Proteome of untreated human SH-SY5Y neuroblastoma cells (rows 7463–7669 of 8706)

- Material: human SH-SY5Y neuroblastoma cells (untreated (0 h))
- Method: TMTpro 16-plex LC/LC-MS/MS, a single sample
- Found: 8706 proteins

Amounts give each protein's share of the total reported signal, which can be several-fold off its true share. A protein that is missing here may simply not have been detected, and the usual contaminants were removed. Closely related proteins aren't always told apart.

ANKS6 [Q68DC2]: 5.7 ppm; CREB5 [Q02930]: 5.7 ppm; DYNC2I2 [Q96EX3]: 5.7 ppm; EEF1AKMT4 [P0DPD7]: 5.7 ppm; GCLM [P48507]: 5.7 ppm; MGAT4B [Q9UQ53]: 5.7 ppm; ANAPC4 [Q9UJX5]: 5.7 ppm; RGL2 [O15211]: 5.7 ppm; ZMAT5 [Q9UDW3]: 5.7 ppm; E5RI56 (Skp1_POZ domain-containing protein): 5.7 ppm; MYH4 [Q9Y623]: 5.7 ppm; ING5 [Q8WYH8]: 5.7 ppm; CLSTN1 [O94985]: 5.6 ppm; CDKN1B [P46527]: 5.6 ppm; KRT19 [P08727]: 5.6 ppm; ANK1 [P16157]: 5.6 ppm; NT5C3B [Q969T7]: 5.6 ppm; TYW1B [Q6NUM6]: 5.6 ppm; GALNT14 [Q96FL9]: 5.6 ppm; SZT2 [Q5T011]: 5.6 ppm; ZNF616 [Q08AN1]: 5.6 ppm; AP2S1 [P53680]: 5.6 ppm; ZNF649 [Q9BS31]: 5.6 ppm; ZFTA [C9JLR9]: 5.6 ppm.
ZC3H12C [Q9C0D7]: 5.6 ppm; HABP2 [Q14520]: 5.6 ppm; C12orf43 [F5H7W8]: 5.6 ppm; ERCC6 [Q03468]: 5.6 ppm; PAN3 [Q58A45]: 5.6 ppm; CENPO [Q9BU64]: 5.6 ppm; DNAJB14 [Q8TBM8]: 5.5 ppm; DONSON [Q9NYP3]: 5.5 ppm; EPHA4 [P54764]: 5.5 ppm; RANBP17 [Q9H2T7]: 5.5 ppm; FHIP1B [Q8N612]: 5.5 ppm; CCDC102A [Q96A19]: 5.5 ppm; NLGN1 [Q8N2Q7]: 5.5 ppm; JADE3 [Q92613]: 5.5 ppm; B4DXZ7 (cDNA FLJ59000, highly similar to Homo sapiens SCY1-like 1 (SCYL1), mRNA): 5.5 ppm; DENND4B [O75064]: 5.5 ppm; MAP3K2 [Q9Y2U5]: 5.5 ppm; TNC [P24821]: 5.5 ppm; DERL1 [Q9BUN8]: 5.5 ppm; VPS28 [Q9UK41]: 5.5 ppm; PTCD2 [Q8WV60]: 5.5 ppm; PIAS2 [O75928]: 5.5 ppm; FASTKD1 [Q53R41]: 5.5 ppm; CTSF [Q9UBX1]: 5.5 ppm.
AUH [Q13825]: 5.4 ppm; APOE [P02649]: 5.4 ppm; KCTD20 [Q7Z5Y7]: 5.4 ppm; PROS1 [P07225]: 5.4 ppm; ISCA2 [Q86U28]: 5.4 ppm; L3MBTL2 [Q969R5]: 5.4 ppm; DCAF15 [Q66K64]: 5.4 ppm; MACROD2 [A1Z1Q3]: 5.4 ppm; NAV3 [A0A2R8YFX5]: 5.4 ppm; TACC1 [O75410]: 5.4 ppm; TMEM135 [Q86UB9]: 5.4 ppm; GPR179 [Q6PRD1]: 5.4 ppm; ERO1B [Q86YB8]: 5.4 ppm; DEPDC5 [A0A2R8Y6H3]: 5.4 ppm; PARP16 [Q8N5Y8]: 5.4 ppm; FBXL17 [Q9UF56]: 5.4 ppm; NCKIPSD [Q9NZQ3]: 5.4 ppm; MFSD6 [Q6ZSS7]: 5.4 ppm; MAGEE1 [Q9HCI5]: 5.4 ppm; DDR1 [Q08345]: 5.4 ppm; TBC1D12 [O60347]: 5.4 ppm; PLEKHG4B [Q96PX9]: 5.4 ppm; STAMBPL1 [Q96FJ0]: 5.4 ppm; ANKRD50 [Q9ULJ7]: 5.4 ppm.
B7Z8Z9 (cDNA FLJ58721, highly similar to RAC-beta serine/threonine-protein kinase (EC2.7.11.1)): 5.4 ppm; B4E3K7 (cDNA FLJ56310, highly similar to D-2-hydroxyglutarate dehydrogenase, mitochondrial): 5.4 ppm; B7Z1X7 (cDNA FLJ59017): 5.4 ppm; B4DUE5 (cDNA FLJ58245, highly similar to Receptor-type tyrosine-protein phosphatase epsilon): 5.3 ppm; SLC30A7 [Q8NEW0]: 5.3 ppm; NEDD4 [P46934]: 5.3 ppm; LRFN2 [Q9ULH4]: 5.3 ppm; C6orf132 [Q5T0Z8]: 5.3 ppm; ZNF652 [Q9Y2D9]: 5.3 ppm; MINDY1 [Q8N5J2]: 5.3 ppm; TAC3 [Q9UHF0]: 5.3 ppm; PDLIM2 [Q96JY6]: 5.3 ppm; SQSTM1 [Q13501]: 5.3 ppm; TNS1 [Q9HBL0]: 5.3 ppm; SCAMP5_75287980_89aa: 5.3 ppm; ENTPD4 [Q9Y227]: 5.3 ppm; INO80D [Q53TQ3]: 5.3 ppm; AGAP2 [J3KNM6]: 5.3 ppm; CLN6 [Q9NWW5]: 5.3 ppm; NDUFB7 [P17568]: 5.3 ppm; MYRIP [Q8NFW9]: 5.3 ppm; LRP5 [O75197]: 5.3 ppm; ARHGAP45 [Q92619]: 5.3 ppm; NPW [Q8N729]: 5.2 ppm.
SLC19A1 [P41440]: 5.2 ppm; NPDC1 [Q5SPY9]: 5.2 ppm; STARD7 [Q9NQZ5]: 5.2 ppm; GULP1 [Q9UBP9]: 5.2 ppm; FAM83H [Q6ZRV2]: 5.2 ppm; ZMYM6 [O95789]: 5.2 ppm; ATP13A2 [Q9NQ11]: 5.2 ppm; HPSE [Q9Y251]: 5.2 ppm; ZNF286B [P0CG31]: 5.2 ppm; ERCC8 [Q13216]: 5.2 ppm; CDK4 [P11802]: 5.2 ppm; ASF1B [Q9NVP2]: 5.2 ppm; EXOG [Q9Y2C4]: 5.2 ppm; PDCD2L [Q9BRP1]: 5.2 ppm; SOX4 [Q06945]: 5.2 ppm; LIMD1 [Q9UGP4]: 5.2 ppm; DUSP7 [Q16829]: 5.2 ppm; QTRT1 [Q9BXR0]: 5.2 ppm; MTUS2 [Q5JR59]: 5.2 ppm; RFLNA [Q6ZTI6]: 5.2 ppm; CTNNAL1 [Q9UBT7]: 5.2 ppm; NUDT6 [P53370]: 5.2 ppm; SLX4 [Q8IY92]: 5.2 ppm; ZNF354C [Q86Y25]: 5.2 ppm.
ANKRD13D [Q6ZTN6]: 5.2 ppm; GNB1L [Q9BYB4]: 5.2 ppm; PLEKHG2 [Q9H7P9]: 5.2 ppm; TSTD2 [Q5T7W7]: 5.2 ppm; MIDN [Q504T8]: 5.2 ppm; ARL15 [Q9NXU5]: 5.2 ppm; LAGE3 [Q14657]: 5.1 ppm; TRAK1 [Q9UPV9]: 5.1 ppm; PTPRD [P23468]: 5.1 ppm; SNRNP35 [Q16560]: 5.1 ppm; RYBP [Q8N488]: 5.1 ppm; PFKFB4 [Q16877]: 5.1 ppm; LRP11 [Q86VZ4]: 5.1 ppm; SHARPIN [Q9H0F6]: 5.1 ppm; DAGLB [Q8NCG7]: 5.1 ppm; ABCD2 [Q9UBJ2]: 5.1 ppm; ABHD11 [Q8NFV4]: 5.1 ppm; ZNF250 [P15622]: 5.1 ppm; DUSP3 [P51452]: 5.1 ppm; MASTL [Q96GX5]: 5.1 ppm; FIG4 [Q92562]: 5.1 ppm; ZNHIT2 [Q9UHR6]: 5.1 ppm; BRI3BP [Q8WY22]: 5.1 ppm; ZMAT3 [Q9HA38]: 5.1 ppm.
ZFAND6 [Q6FIF0]: 5.1 ppm; CILP2 [Q8IUL8]: 5.1 ppm; DLC1 [Q96QB1]: 5.1 ppm; ARMC5 [Q96C12]: 5.1 ppm; ACOX3 [O15254]: 5.1 ppm; SPIRE2 [Q8WWL2]: 5.1 ppm; LRRTM2 [O43300]: 5.1 ppm; MOCS1 [Q9NZB8]: 5.1 ppm; ARHGAP4 [P98171]: 5.1 ppm; BIRC5 [O15392]: 5.1 ppm; ZNF407 [Q9C0G0]: 5.1 ppm; MAP3K11 [Q16584]: 5 ppm; ZNG1B [Q8IUF1]: 5 ppm; TAF8 [Q7Z7C8]: 5 ppm; TRIM35 [Q9UPQ4]: 5 ppm; IL6ST [P40189]: 5 ppm; ZNF33A [Q06730]: 5 ppm; PRDM11 [A0A087WWZ6]: 5 ppm; AP4M1 [O00189]: 5 ppm; EYA1 [Q99502]: 5 ppm; CST3 [P01034]: 5 ppm; PSD2 [Q9BQI7]: 5 ppm; TBC1D10A [Q9BXI6]: 5 ppm; CDYL2 [Q8N8U2]: 5 ppm.
CPNE4 [Q96A23]: 5 ppm; FBXO45 [P0C2W1]: 5 ppm; TMLHE [Q9NVH6]: 5 ppm; BTBD7 [Q9P203]: 5 ppm; SH2D4A [Q9H788]: 5 ppm; GPR89A [B7ZAQ6]: 5 ppm; RYR1 [P21817]: 5 ppm; ZNF569 [Q5MCW4]: 5 ppm; BDP1 [A6H8Y1]: 5 ppm; ZNF316 [A6NFI3]: 4.9 ppm; PCDHB11 [Q9Y5F2]: 4.9 ppm; TAF1B [Q53T94]: 4.9 ppm; SERGEF [Q9UGK8]: 4.9 ppm; COL4A2 [P08572]: 4.9 ppm; SNTA1 [Q13424]: 4.9 ppm; SAV1 [Q9H4B6]: 4.9 ppm; Q9HAA9 (cDNA FLJ11867 fis, clone HEMBA1006976, weakly similar to H.sapiens Gal-beta(1-3/1-4)GlcNAc alpha-2.3-sialyltransferase): 4.9 ppm; BRMS1 [Q9HCU9]: 4.9 ppm; GREB1L [Q9C091]: 4.9 ppm; SMAD2 [Q15796]: 4.9 ppm; IFT22 [Q9H7X7]: 4.9 ppm; DGKI [O75912]: 4.9 ppm; KYAT1 [Q16773]: 4.9 ppm; PNMA1 [Q8ND90]: 4.9 ppm.
WRAP53 [Q9BUR4]: 4.9 ppm; PIK3AP1 [Q6ZUJ8]: 4.9 ppm; SEMA4D [Q92854]: 4.9 ppm; ZNF444 [Q8N0Y2]: 4.9 ppm; MALT1 [Q9UDY8]: 4.8 ppm; K7ENM7 (Zinc finger protein 284): 4.8 ppm; MIF4GD_73266275_144aa: 4.8 ppm; RXRB [P28702]: 4.8 ppm; TIGD1 [Q96MW7]: 4.8 ppm; MSL3B [P0C860]: 4.8 ppm; DNAL1 [Q4LDG9]: 4.8 ppm; BET1 [O15155]: 4.8 ppm; KCTD16 [Q68DU8]: 4.8 ppm; FLYWCH1 [Q4VC44]: 4.8 ppm; MOCS2 [O96007]: 4.8 ppm.